== Proteome of human MDA-MB-231BR breast cancer cells in Plasmax versus DMEM ==

MDA-MB-231BR is a brain-metastatic subline of the triple-negative breast cancer line MDA-MB-231. The cells were grown either in Plasmax, a medium formulated to reproduce the nutrient and metabolite concentrations of human plasma, or in DMEM, a commercial medium with much higher glucose and amino acid levels. Whole-cell proteomes were then compared by label-free LC-MS/MS.

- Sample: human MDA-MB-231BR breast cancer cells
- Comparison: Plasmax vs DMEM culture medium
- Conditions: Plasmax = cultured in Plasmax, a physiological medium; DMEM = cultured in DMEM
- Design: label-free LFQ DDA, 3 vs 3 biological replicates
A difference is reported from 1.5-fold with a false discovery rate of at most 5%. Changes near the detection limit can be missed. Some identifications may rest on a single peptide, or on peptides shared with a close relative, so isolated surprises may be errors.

Of 2045 proteins tested, 104 were higher and 71 lower in “Plasmax” than in “DMEM”.

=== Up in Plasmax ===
- NOLC1 Nucleolar and coiled-body phosphoprotein 1 | 9.1x, 3/3 agree
- PSAT1 Phosphoserine aminotransferase | 6.8x, 3/3 agree
- WARS | 6.3x, 3/3 agree
- GARS | 5.2x, 3/3 agree
- MAT2A S-adenosylmethionine synthase isoform type-2 | 3.8x, 3/3 agree
- SLC25A6 ADP/ATP translocase 3 | 2.7x, 3/3 agree
- TIMM44 Mitochondrial import inner membrane translocase subunit TIM44 | 2.5x, 3/3 agree

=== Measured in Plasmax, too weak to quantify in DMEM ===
- STARD9 StAR-related lipid transfer protein 9 | 3/3 replicates
- MGST1 Microsomal glutathione S-transferase 1 | 3/3 replicates
- RPL4 Large ribosomal subunit protein uL4 | 3/3 replicates
- H2AFX | 3/3 replicates
- GPX1 Glutathione peroxidase 1 | 3/3 replicates
- RBX1 E3 ubiquitin-protein ligase RBX1 | 3/3 replicates
- UQCRB Cytochrome b-c1 complex subunit 7 | 3/3 replicates
- UFM1 Ubiquitin-fold modifier 1 | 3/3 replicates
- GPS1 COP9 signalosome complex subunit 1 | 3/3 replicates
- SBDS Ribosome maturation protein SBDS | 3/3 replicates
- ACOT7 Cytosolic acyl coenzyme A thioester hydrolase | 3/3 replicates
- SPTLC1 Serine palmitoyltransferase 1 | 3/3 replicates
- SMC2 Structural maintenance of chromosomes protein 2 | 3/3 replicates
- PICALM Phosphatidylinositol-binding clathrin assembly protein | 3/3 replicates
- TMEM165 Putative divalent cation/proton antiporter TMEM165 | 3/3 replicates
- IARS2 Isoleucine--tRNA ligase, mitochondrial | 3/3 replicates
- SCFD1 Sec1 family domain-containing protein 1 | 3/3 replicates
- EXOSC1 Exosome complex component CSL4 | 3/3 replicates
- PRPS2 Ribose-phosphate pyrophosphokinase 2 | 3/3 replicates
- GNPNAT1 Glucosamine 6-phosphate N-acetyltransferase | 3/3 replicates
- AGPS Alkyldihydroxyacetonephosphate synthase, peroxisomal | 3/3 replicates
- FAF2 FAS-associated factor 2 | 3/3 replicates
- HYPK Huntingtin-interacting protein K | 3/3 replicates
- GLTSCR2 | 3/3 replicates
- DYSF Dysferlin | 3/3 replicates
- TBCEL Tubulin-specific chaperone cofactor E-like protein | 3/3 replicates
- NIT1 Deaminated glutathione amidase | 3/3 replicates
- KIF11 Kinesin-like protein KIF11 | 3/3 replicates
- SLC25A11 Mitochondrial 2-oxoglutarate/malate carrier protein | 3/3 replicates
- PRKAR2A cAMP-dependent protein kinase type II-alpha regulatory subunit | 3/3 replicates
- HP1BP3 Heterochromatin protein 1-binding protein 3 | 3/3 replicates
- UBA5 Ubiquitin-like modifier-activating enzyme 5 | 3/3 replicates
- PSME2 Proteasome activator complex subunit 2 | 3/3 replicates
- SURF4 Surfeit locus protein 4 | 3/3 replicates
- MT-ATP6 ATP synthase F(0) complex subunit a | 3/3 replicates
- FBL rRNA 2'-O-methyltransferase fibrillarin | 3/3 replicates
- GNPDA1 Glucosamine-6-phosphate deaminase 1 | 3/3 replicates
- FAHD1 Oxaloacetate tautomerase FAHD1, mitochondrial | 3/3 replicates
- PSMA4 Proteasome subunit alpha type-4 | 3/3 replicates
- SNRNP40 U5 small nuclear ribonucleoprotein 40 kDa protein | 3/3 replicates
- GNA13 Guanine nucleotide-binding protein subunit alpha-13 | 3/3 replicates
- ROCK2 Rho-associated protein kinase 2 | 3/3 replicates
- NAA15 N-alpha-acetyltransferase 15, NatA auxiliary subunit | 3/3 replicates
- NCBP1 Nuclear cap-binding protein subunit 1 | 3/3 replicates
- EMP3 Epithelial membrane protein 3 | 3/3 replicates
- GGCT Gamma-glutamylcyclotransferase | 3/3 replicates
- SRP72 Signal recognition particle subunit SRP72 | 3/3 replicates
- FAH Fumarylacetoacetase | 3/3 replicates
- OSBP Oxysterol-binding protein 1 | 3/3 replicates
- RPL6 Large ribosomal subunit protein eL6 | 3/3 replicates
- TM9SF4 Transmembrane 9 superfamily member 4 | 3/3 replicates
- PPP1R7 Protein phosphatase 1 regulatory subunit 7 | 3/3 replicates
- GNL2 Nucleolar GTP-binding protein 2 | 3/3 replicates
- RPL14 Large ribosomal subunit protein eL14 | 3/3 replicates
- STRN4 Striatin-4 | 3/3 replicates
- UROD Uroporphyrinogen decarboxylase | 3/3 replicates
- PRPF8 Pre-mRNA-processing-splicing factor 8 | 3/3 replicates
- CIRH1A | 3/3 replicates
- HSD17B12 Very-long-chain 3-oxoacyl-CoA reductase | 3/3 replicates
- DRG1 Developmentally-regulated GTP-binding protein 1 | 3/3 replicates
- NUDCD3 NudC domain-containing protein 3 | 3/3 replicates
- NUP214 Nuclear pore complex protein Nup214 | 3/3 replicates
- HK1 Hexokinase-1 | 3/3 replicates
- CRYZL1 Quinone oxidoreductase-like protein 1 | 3/3 replicates
- NDUFAF2 NADH dehydrogenase [ubiquinone] 1 alpha subcomplex assembly factor 2 | 3/3 replicates
- NEDD4 E3 ubiquitin-protein ligase NEDD4 | 3/3 replicates
- YIPF2 Protein YIPF2 | 3/3 replicates
- ZC3HAV1 Zinc finger CCCH-type antiviral protein 1 | 3/3 replicates
- PWP2 Periodic tryptophan protein 2 homolog | 3/3 replicates
- HEATR1 HEAT repeat-containing protein 1 | 3/3 replicates
- GPD2 Glycerol-3-phosphate dehydrogenase, mitochondrial | 3/3 replicates
- ARAP1 Arf-GAP with Rho-GAP domain, ANK repeat and PH domain-containing protein 1 | 3/3 replicates
- NUDT16 U8 snoRNA-decapping enzyme | 3/3 replicates
- FCHO2 F-BAR domain only protein 2 | 3/3 replicates
- EMC2 ER membrane protein complex subunit 2 | 3/3 replicates
- MTRFR Mitochondrial translation release factor in rescue | 3/3 replicates
- TNPO3 Transportin-3 | 3/3 replicates
- FDX1 Adrenodoxin, mitochondrial | 3/3 replicates
- KMT2A Histone-lysine N-methyltransferase 2A | 3/3 replicates
- PLEKHO2 Pleckstrin homology domain-containing family O member 2 | 3/3 replicates
- IPO11 Importin-11 | 3/3 replicates
- ARMT1 Damage-control phosphatase ARMT1 | 3/3 replicates
- MTCH2 Mitochondrial carrier homolog 2 | 3/3 replicates
- TRMT61A tRNA (adenine(58)-N(1))-methyltransferase catalytic subunit TRMT61A | 3/3 replicates
- POLR2D DNA-directed RNA polymerase II subunit RPB4 | 3/3 replicates
- FAM118B Protein FAM118B | 3/3 replicates
- DAP3 Small ribosomal subunit protein mS29 | 3/3 replicates
- GPATCH8 G patch domain-containing protein 8 | 3/3 replicates
- MRPS35 Small ribosomal subunit protein mS35 | 3/3 replicates
- STK4 Serine/threonine-protein kinase 4 | 3/3 replicates
- FBXO46 F-box only protein 46 | 3/3 replicates
- PLEKHA5 Pleckstrin homology domain-containing family A member 5 | 3/3 replicates
- DPCD Protein DPCD | 3/3 replicates
- PKMYT1 Membrane-associated tyrosine- and threonine-specific cdc2-inhibitory kinase | 3/3 replicates
- DDX49 Probable ATP-dependent RNA helicase DDX49 | 3/3 replicates
- ME1 NADP-dependent malic enzyme | 3/3 replicates
- PSMG2 Proteasome assembly chaperone 2 | 3/3 replicates

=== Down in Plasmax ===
- LRRFIP1 Leucine-rich repeat flightless-interacting protein 1 | 6.6x, 3/3 agree
- ICAM1 Intercellular adhesion molecule 1 | 5.1x, 3/3 agree
- NES Nestin | 4.6x, 3/3 agree
- ZFAND6 AN1-type zinc finger protein 6 | 3.8x, 2/2 agree
- RNF181 E3 ubiquitin-protein ligase RNF181 | 3.2x, 3/3 agree
- SETD7 Histone-lysine N-methyltransferase SETD7 | 3.1x, 3/3 agree
- ITGA5 Integrin alpha-5 | 2.7x, 3/3 agree
- HLA-C HLA class I histocompatibility antigen, C alpha chain | 2.5x, 3/3 agree
- PDCL3 Phosducin-like protein 3 | 2.3x, 3/3 agree

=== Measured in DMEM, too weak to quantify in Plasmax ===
- VAMP3 Vesicle-associated membrane protein 3 | 3/3 replicates
- CD59 CD59 glycoprotein | 3/3 replicates
- CD58 Lymphocyte function-associated antigen 3 | 3/3 replicates
- CST1 Cystatin-SN | 3/3 replicates
- LPPR4 | 3/3 replicates
- THBD Thrombomodulin | 3/3 replicates
- CST4 Cystatin-S | 3/3 replicates
- NTMT1 N-terminal Xaa-Pro-Lys N-methyltransferase 1 | 3/3 replicates
- MACROD1 ADP-ribose glycohydrolase MACROD1 | 3/3 replicates
- BCL2L13 Bcl-2-like protein 13 | 3/3 replicates
- CAT Catalase | 3/3 replicates
- CTSZ Cathepsin Z | 3/3 replicates
- DMBT1 Scavenger receptor cysteine-rich domain-containing protein DMBT1 | 3/3 replicates
- CHMP1A Charged multivesicular body protein 1a | 3/3 replicates
- ASF1B Histone chaperone ASF1B | 3/3 replicates
- C9orf78 Splicing factor C9orf78 | 3/3 replicates
- FKBP9 Peptidyl-prolyl cis-trans isomerase FKBP9 | 3/3 replicates
- AMY2B Alpha-amylase 2B | 3/3 replicates
- MAN2B1 Lysosomal alpha-mannosidase | 3/3 replicates
- PHLPP1 PH domain leucine-rich repeat-containing protein phosphatase 1 | 3/3 replicates
- PCYT2 Ethanolamine-phosphate cytidylyltransferase | 3/3 replicates
- RFC4 Replication factor C subunit 4 | 3/3 replicates
- PTPRJ Receptor-type tyrosine-protein phosphatase eta | 3/3 replicates
- APLP2 Amyloid beta precursor like protein 2 | 3/3 replicates
- NACC1 Nucleus accumbens-associated protein 1 | 3/3 replicates
- NRAS GTPase NRas | 3/3 replicates
- PAIP2 Polyadenylate-binding protein-interacting protein 2 | 3/3 replicates
- RBM26 RNA-binding protein 26 | 3/3 replicates
- SSFA2 | 3/3 replicates
- SARS2 Serine--tRNA ligase, mitochondrial | 3/3 replicates
- GAA Lysosomal alpha-glucosidase | 3/3 replicates
- NEIL1 Endonuclease 8-like 1 | 3/3 replicates
- HAGH Hydroxyacylglutathione hydrolase, mitochondrial | 3/3 replicates
- PHF3 PHD finger protein 3 | 3/3 replicates
- NAPG Gamma-soluble NSF attachment protein | 3/3 replicates
- CNPY4 Protein canopy homolog 4 | 3/3 replicates
- GTF2E1 General transcription factor IIE subunit 1 | 3/3 replicates
- PLXNB2 Plexin-B2 | 3/3 replicates
- SYAP1 Synapse-associated protein 1 | 3/3 replicates
- SH3GL1 Endophilin-A2 | 3/3 replicates
- UBQLN2 Ubiquilin-2 | 3/3 replicates
- CSPG4 Chondroitin sulfate proteoglycan 4 | 3/3 replicates
- MFI2 | 3/3 replicates
- CTPS1 CTP synthase 1 | 3/3 replicates
- ISG15 Ubiquitin-like protein ISG15 | 3/3 replicates
- SCAMP2 Secretory carrier-associated membrane protein 2 | 3/3 replicates
- CLASP1 CLIP-associating protein 1 | 3/3 replicates
- ISCU Iron-sulfur cluster assembly enzyme ISCU | 3/3 replicates
- NT5DC1 5'-nucleotidase domain-containing protein 1 | 3/3 replicates
- GLTP Glycolipid transfer protein | 3/3 replicates
- NGLY1 Peptide-N(4)-(N-acetyl-beta-glucosaminyl)asparagine amidase | 3/3 replicates
- TSSC4 U5 small nuclear ribonucleoprotein TSSC4 | 3/3 replicates
- OXR1 Oxidation resistance protein 1 | 3/3 replicates
- PTX3 Pentraxin-related protein PTX3 | 3/3 replicates
- MCM5 DNA replication licensing factor MCM5 | 3/3 replicates
- ACADVL Very long-chain specific acyl-CoA dehydrogenase, mitochondrial | 3/3 replicates
- ZSCAN18 Zinc finger and SCAN domain-containing protein 18 | 3/3 replicates
- RABL6 Rab-like protein 6 | 3/3 replicates
- SEC23A Protein transport protein Sec23A | 3/3 replicates
- MNT Max-binding protein MNT | 3/3 replicates
- AEBP2 Zinc finger protein AEBP2 | 3/3 replicates
- SPC25 Kinetochore protein Spc25 | 3/3 replicates

Cells in Plasmax have more PSAT1 and more of the tRNA synthetases WARS and GARS, which together point to activation of the amino-acid starvation response. MAT2A is also higher, and its level is known to respond to methionine availability. Several adhesion and invasion proteins are lower in Plasmax, including ICAM1, integrin alpha-5 and nestin; entries seen in only one medium may rest on single peptides.